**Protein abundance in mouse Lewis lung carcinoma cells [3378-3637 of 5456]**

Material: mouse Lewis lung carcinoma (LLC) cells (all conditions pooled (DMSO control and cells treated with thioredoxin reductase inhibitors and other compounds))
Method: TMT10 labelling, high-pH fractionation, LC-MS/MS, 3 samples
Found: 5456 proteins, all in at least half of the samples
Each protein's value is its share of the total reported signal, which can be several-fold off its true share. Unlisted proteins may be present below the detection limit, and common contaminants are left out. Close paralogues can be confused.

| Rank | Gene | Protein id | Amount (ppm) |
| --- | --- | --- | --- |
| 3378 | Rpe | Q8VEE0 | 53 |
| 3379 | Mrpl16 | Q99N93 | 53 |
| 3380 | Rbm6 | S4R1W5 | 53 |
| 3381 | Arhgef11 | Q68FM7 | 53 |
| 3382 | Map3k4 | O08648 | 53 |
| 3383 | Prc1 | Q99K43 | 53 |
| 3384 | Kif14 | L0N7N1 | 53 |
| 3385 | Antxr2 | Q6DFX2 | 53 |
| 3386 | Isy1 | Q69ZQ2 | 53 |
| 3387 | Kbtbd2 | G3X9X1 | 53 |
| 3388 | Arhgap12 | Q8C0D4 | 53 |
| 3389 | Slc38a1 | Q8K2P7 | 53 |
| 3390 | Commd9 | Q8K2Q0 | 53 |
| 3391 | Supt4h1b/Supt4h1a | Q9Z199 | 53 |
| 3392 | Kcmf1 | Q80UY2 | 53 |
| 3393 | Smarcal1 | Q8BJL0 | 53 |
| 3394 | Foxk1 | P42128 | 53 |
| 3395 | Wdr55 | Q9CX97 | 53 |
| 3396 | Ppic | P30412 | 53 |
| 3397 | Rps6kb1 | Q8BSK8 | 53 |
| 3398 | Ppp3r1 | Q63810 | 53 |
| 3399 | Orc2 | Q60862 | 53 |
| 3400 | Trmt112 | Q9DCG9 | 53 |
| 3401 | Atxn3 | Q9CVD2 | 53 |
| 3402 | Dnajb6 | O54946 | 53 |
| 3403 | Cggbp1 | Q8BHG9 | 53 |
| 3404 | Trappc9 | Q3U0M1 | 53 |
| 3405 | Shcbp1 | Q9Z179 | 53 |
| 3406 | Tapbp | Q9R233 | 52 |
| 3407 | Wdfy1 | E9Q4P1 | 52 |
| 3408 | Kyat3 | Q71RI9 | 52 |
| 3409 | Ep400 | Q8CHI8 | 52 |
| 3410 | Ube2e1 | P52482 | 52 |
| 3411 | Commd6 | Q3V4B5 | 52 |
| 3412 | Mrpl38 | Q8K2M0 | 52 |
| 3413 | Patl1 | Q3TC46 | 52 |
| 3414 | Polr2h | Q923G2 | 52 |
| 3415 | Phldb2 | Q8K1N2 | 52 |
| 3416 | Nme1 | P15532 | 52 |
| 3417 | Hras | Q61411 | 52 |
| 3418 | Wac | Q924H7 | 52 |
| 3419 | D8Ertd738e | Q8R1F0 | 52 |
| 3420 | Lxn | P70202 | 52 |
| 3421 | Myh14 | Q6URW6 | 52 |
| 3422 | Tbc1d1 | Q60949 | 52 |
| 3423 | Cox5a | P12787 | 52 |
| 3424 | Mcrip1 | Q3UGS4 | 52 |
| 3425 | Cox7a2 | P48771 | 52 |
| 3426 | Pcbp4 | P57724 | 52 |
| 3427 | Arap3 | Q8R5G7 | 52 |
| 3428 | Med8 | Q9D7W5 | 52 |
| 3429 | Hsdl1 | Q8BTX9 | 52 |
| 3430 | Hsf1 | P38532 | 52 |
| 3431 | Acss2 | Q9QXG4 | 52 |
| 3432 | Pdpk1 | Q9Z2A0 | 52 |
| 3433 | Phrf1 | A6H619 | 52 |
| 3434 | Tmem106b | Q80X71 | 52 |
| 3435 | Nptn | P97300 | 51 |
| 3436 | Brd7 | O88665 | 51 |
| 3437 | Hs2st1 | Q8R3H7 | 51 |
| 3438 | Enoph1 | Q8BGB7 | 51 |
| 3439 | Ascc1 | Q9D8Z1 | 51 |
| 3440 | Cnpy4 | Q8BQ47 | 51 |
| 3441 | Bud31 | Q6PGH1 | 51 |
| 3442 | Uri1 | Q3TLD5 | 51 |
| 3443 | Adissp | Q9D1K7 | 51 |
| 3444 | Arhgap6 | O54834 | 51 |
| 3445 | Atp6v1g1 | Q9CR51 | 51 |
| 3446 | Egfr | Q01279 | 51 |
| 3447 | Ppil3 | Q9D6L8 | 51 |
| 3448 | Slx9 | P58468 | 51 |
| 3449 | Ncor2 | Q9WU42 | 51 |
| 3450 | Rprd1a | Q8VDS4 | 51 |
| 3451 | Mpc2 | Q9D023 | 51 |
| 3452 | Dnajc1 | Q61712 | 51 |
| 3453 | Lgmn | O89017 | 51 |
| 3454 | Uevld | Q3U1V6 | 51 |
| 3455 | Adnp2 | Q8CHC8 | 51 |
| 3456 | Kpna3 | O35344 | 51 |
| 3457 | Phf10 | Q9D8M7 | 51 |
| 3458 | Pdcl | Q9DBX2 | 51 |
| 3459 | Apip | Q9WVQ5 | 51 |
| 3460 | Rab5a | Q9CQD1 | 51 |
| 3461 | Slc38a2 | Q8CFE6 | 51 |
| 3462 | Ociad1 | Q9CRD0 | 51 |
| 3463 | Luzp1 | Q8R4U7 | 50 |
| 3464 | Tpmt | O55060 | 50 |
| 3465 | Rdh13 | Q8CEE7 | 50 |
| 3466 | Eif1ax | Q8BMJ3 | 50 |
| 3467 | Zfand1 | Q8BFR6 | 50 |
| 3468 | Spry4 | Q9WTP2 | 50 |
| 3469 | Nefm | P08553 | 50 |
| 3470 | Pym1 | Q8CHP5 | 50 |
| 3471 | Sfswap | Q3USH5 | 50 |
| 3472 | Epb41 | P48193 | 50 |
| 3473 | Mroh1 | E0CZ22 | 50 |
| 3474 | Abcb7 | Q61102 | 50 |
| 3475 | Gsdme | Q9Z2D3 | 50 |
| 3476 | Derl1 | Q99J56 | 50 |
| 3477 | Mrpl43 | Q99N89 | 50 |
| 3478 | Scrn3 | Q3TMH2 | 50 |
| 3479 | Steep1 | Q8VDP2 | 50 |
| 3480 | Jund | P15066 | 50 |
| 3481 | Rhot2 | Q8JZN7 | 49 |
| 3482 | Cbx8 | Q9QXV1 | 49 |
| 3483 | Nol7 | Q9D7Z3 | 49 |
| 3484 | Ate1 | A0A1L1SQ41 | 49 |
| 3485 | Aldh6a1 | Q9EQ20 | 49 |
| 3486 | Arpc1a | Q9R0Q6 | 49 |
| 3487 | Cept1 | Q8BGS7 | 49 |
| 3488 | Hmox1 | P14901 | 49 |
| 3489 | Slc12a2 | P55012 | 49 |
| 3490 | Scamp3 | O35609 | 49 |
| 3491 | Gale | Q8R059 | 49 |
| 3492 | Wbp4 | Q61048 | 49 |
| 3493 | Dcakd | Q8BHC4 | 49 |
| 3494 | Txnrd2 | Q9JLT4 | 49 |
| 3495 | Ube2d1 | P61080 | 49 |
| 3496 | Alkbh5 | Q3TSG4 | 49 |
| 3497 | Dynll2 | Q9D0M5 | 49 |
| 3498 | Upf3b | Q3ULL6 | 49 |
| 3499 | Tbc1d23 | Q8K0F1 | 49 |
| 3500 | Ctnnb1 | Q02248 | 49 |
| 3501 | Abhd4 | Q8VD66 | 49 |
| 3502 | Pdgfrb | P05622 | 49 |
| 3503 | Tmem33 | Q9CR67 | 49 |
| 3504 | Cds2 | Q99L43 | 49 |
| 3505 | Chmp7 | Q8R1T1 | 49 |
| 3506 | Llph | Q9D945 | 49 |
| 3507 | Nsdhl | Q9R1J0 | 48 |
| 3508 | Ift122 | Q6NWV3 | 48 |
| 3509 | Kat7 | Q5SVQ0 | 48 |
| 3510 | Ensa | P60840 | 48 |
| 3511 | Tnfaip8 | D3YWJ5 | 48 |
| 3512 | Alg8 | Q6P8H8 | 48 |
| 3513 | Tacc2 | Q9JJG0 | 48 |
| 3514 | Rab5b | P61021 | 48 |
| 3515 | Polk | Q9QUG2 | 48 |
| 3516 | Ccdc22 | Q9JIG7 | 48 |
| 3517 | Mrps14 | Q9CR88 | 48 |
| 3518 | Nfyc | P70353 | 48 |
| 3519 | Ndufb5 | Q9CQH3 | 48 |
| 3520 | Prrc2b | F8WHT3 | 48 |
| 3521 | Coil | Q5SU73 | 48 |
| 3522 | Tjap1 | Q9DCD5 | 48 |
| 3523 | Map3k7 | Q62073 | 48 |
| 3524 | Ctbs | Q8R242 | 48 |
| 3525 | Lias | Q99M04 | 48 |
| 3526 | Riok2 | Q9CQS5 | 48 |
| 3527 | Dhodh | O35435 | 48 |
| 3528 | Pofut1 | Q91ZW2 | 48 |
| 3529 | Ccz1 | Q8C1Y8 | 48 |
| 3530 | Gba1 | P17439 | 48 |
| 3531 | Ipo8 | Q7TMY7 | 48 |
| 3532 | Cfap36 | Q8C6E0 | 48 |
| 3533 | Hdac4 | Q6NZM9 | 48 |
| 3534 | Pon2 | Q62086 | 48 |
| 3535 | Mrpl23 | O35972 | 48 |
| 3536 | Klhl22 | Q99JN2 | 48 |
| 3537 | Rnf214 | Q8BFU3 | 48 |
| 3538 | Stx4 | P70452 | 47 |
| 3539 | Odr4 | Q4PJX1 | 47 |
| 3540 | Cybc1 | Q3TYS2 | 47 |
| 3541 | Pawr | Q925B0 | 47 |
| 3542 | Lpgat1 | Q91YX5 | 47 |
| 3543 | Gtf2a2 | Q80ZM7 | 47 |
| 3544 | Rnaseh2b | Q80ZV0 | 47 |
| 3545 | Ass1 | P16460 | 47 |
| 3546 | Q80X32 | Q80X32 | 47 |
| 3547 | Elp6 | Q8BK75 | 47 |
| 3548 | Ube2g1 | P62254 | 47 |
| 3549 | Pus7l | Q8CE46 | 47 |
| 3550 | Ccdc91 | Q9D8L5 | 47 |
| 3551 | Pik3cb | Q8BTI9 | 47 |
| 3552 | Uxt | Q9WTZ0 | 47 |
| 3553 | Nova2 | A0A1W2P872 | 47 |
| 3554 | Znf330 | Q922H9 | 47 |
| 3555 | Smg9 | Q9DB90 | 47 |
| 3556 | Fam133b | Q9CVI2 | 47 |
| 3557 | Cdk4 | P30285 | 47 |
| 3558 | Ifi35 | Q9D8C4 | 47 |
| 3559 | Vps53 | Q8CCB4 | 47 |
| 3560 | Kifap3 | P70188 | 47 |
| 3561 | Mff | Q6PCP5 | 47 |
| 3562 | Fdx1 | P46656 | 47 |
| 3563 | Itprip | Q3TNL8 | 47 |
| 3564 | Pcnt | P48725 | 47 |
| 3565 | Commd4 | Q9CQ02 | 47 |
| 3566 | Pmm1 | O35621 | 47 |
| 3567 | Pam16 | Q9CQV1 | 46 |
| 3568 | Mettl14 | Q3UIK4 | 46 |
| 3569 | Gpx8 | Q9D7B7 | 46 |
| 3570 | Tdp2 | Q9JJX7 | 46 |
| 3571 | Camk1d | Q8BW96 | 46 |
| 3572 | Cwc15 | Q9JHS9 | 46 |
| 3573 | Filip1l | Q6P6L0 | 46 |
| 3574 | Arl8b | Q9CQW2 | 46 |
| 3575 | Focad | A2AKG8 | 46 |
| 3576 | Slc35b2 | Q91ZN5 | 46 |
| 3577 | Eral1 | Q9CZU4 | 46 |
| 3578 | Wdr6 | Q99ME2 | 46 |
| 3579 | Tuba1c | P68373 | 46 |
| 3580 | Fkbp2 | P45878 | 46 |
| 3581 | Vps33a | Q9D2N9 | 46 |
| 3582 | Dnttip1 | Q99LB0 | 46 |
| 3583 | Ggps1 | Q9WTN0 | 46 |
| 3584 | Parp2 | O88554 | 46 |
| 3585 | Pusl1 | A2ADA5 | 46 |
| 3586 | Ptpn6 | P29351 | 46 |
| 3587 | Man1a2 | P39098 | 46 |
| 3588 | Ntmt1 | Q8R2U4 | 46 |
| 3589 | Mrpl33 | Q9CQP0 | 46 |
| 3590 | Exoc6b | A6H5Z3 | 46 |
| 3591 | Septin10 | Q8C650 | 46 |
| 3592 | Mospd2 | Q9CWP6 | 46 |
| 3593 | Atg16l1 | Q8C0J2 | 46 |
| 3594 | Cwc25 | Q9DBF7 | 46 |
| 3595 | Hook3 | Q8BUK6 | 46 |
| 3596 | Cers2 | Q924Z4 | 46 |
| 3597 | Ltbp1 | Q8CG19 | 46 |
| 3598 | Crbn | Q8C7D2 | 46 |
| 3599 | Mars2 | Q499X9 | 45 |
| 3600 | Gcfc2 | Q8BKT3 | 45 |
| 3601 | Ube4a | E9Q735 | 45 |
| 3602 | Snrpe | P62305 | 45 |
| 3603 | Polr2j | O08740 | 45 |
| 3604 | Fbxo7 | Q3U7U3 | 45 |
| 3605 | Mrpl51 | Q9CPY1 | 45 |
| 3606 | Cnot11 | Q9CWN7 | 45 |
| 3607 | Jpt1 | P97825 | 45 |
| 3608 | Rsl24d1 | Q99L28 | 45 |
| 3609 | Tyw1 | Q8BJM7 | 45 |
| 3610 | Eaf1 | Q9D4C5 | 45 |
| 3611 | Appl2 | Q8K3G9 | 45 |
| 3612 | Pikfyve | Q9Z1T6 | 45 |
| 3613 | Kat2a | Q9JHD2 | 45 |
| 3614 | Snap23 | O09044 | 45 |
| 3615 | Fam110c | Q8VE94 | 45 |
| 3616 | Timm23 | Q9WTQ8 | 45 |
| 3617 | Mapkap1 | Q8BKH7 | 45 |
| 3618 | Tlk2 | O55047 | 45 |
| 3619 | Kti12 | Q9D1R2 | 45 |
| 3620 | Chp1 | P61022 | 45 |
| 3621 | S2bpcox16 | E9PVN6 | 45 |
| 3622 | Ndufaf1 | Q9CWX2 | 45 |
| 3623 | Vamp8 | O70404 | 45 |
| 3624 | Ppp1r12c | Q3UMT1 | 45 |
| 3625 | Limd2 | Q8BGB5 | 45 |
| 3626 | Cuta | Q9CQ89 | 45 |
| 3627 | Ptp4a2 | O70274 | 45 |
| 3628 | Paxbp1 | P58501 | 45 |
| 3629 | Rpf1 | Q7TND5 | 45 |
| 3630 | Katnal1 | Q8K0T4 | 45 |
| 3631 | Nnmt | O55239 | 45 |
| 3632 | Ndufb8 | Q9D6J5 | 44 |
| 3633 | Sorbs1 | E9QNA7 | 44 |
| 3634 | Uckl1 | Q91YL3 | 44 |
| 3635 | Snx15 | Q91WE1 | 44 |
| 3636 | Cfap298 | Q8BL95 | 44 |
| 3637 | Cdk2ap1 | O35207 | 44 |